# SPTLC1 (Serine palmitoyltransferase long chain base subunit 1) in Chlorocebus sabaeus [A0A0D9R4I0]

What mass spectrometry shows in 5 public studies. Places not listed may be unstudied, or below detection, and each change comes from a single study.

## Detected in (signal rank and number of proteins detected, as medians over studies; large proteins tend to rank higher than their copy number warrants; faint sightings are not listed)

COS-7 cells; rank 1100 of 7900 (1 study)
Vero E6 cells (Chlorocebus sabaeus with Severe acute respiratory syndrome coronavirus 2); rank 980 of 4300 (4 studies, 690 to 1100)
Vero E6 cells; rank 1100 of 5100 (2 studies, 1100 to 1200)